## Bos taurus Ubiquinol-cytochrome c reductase complex assembly factor 1 (UQCC1)

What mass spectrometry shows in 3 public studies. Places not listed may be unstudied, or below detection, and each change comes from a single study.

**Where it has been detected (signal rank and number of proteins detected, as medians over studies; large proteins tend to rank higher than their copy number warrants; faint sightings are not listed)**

- kidney: no. 2700 of 5200 (1 study)
- arcuate nucleus: no. 2900 of 4300 (1 study)

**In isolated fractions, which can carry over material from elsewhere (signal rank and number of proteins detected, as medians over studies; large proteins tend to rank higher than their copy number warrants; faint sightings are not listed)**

- heart, mitochondria: no. 640 of 3500 (1 study)